Title: Sus scrofa LAS1L – LAS1 like ribosome biosis factor [A0A8W4FG52]

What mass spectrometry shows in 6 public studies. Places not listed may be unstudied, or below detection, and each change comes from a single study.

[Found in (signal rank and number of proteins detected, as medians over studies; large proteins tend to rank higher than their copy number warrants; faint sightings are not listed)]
granulosa cells — rank 1400 of 3700 (2 studies, 1300 to 1500)
endometrium — rank 2300 of 5100 (1 study)
anterior pituitary cells — rank 2600 of 6400 (1 study)
pancreatic ductal organoids — rank 3700 of 8300 (1 study)
lung — rank 4100 of 6100 (1 study)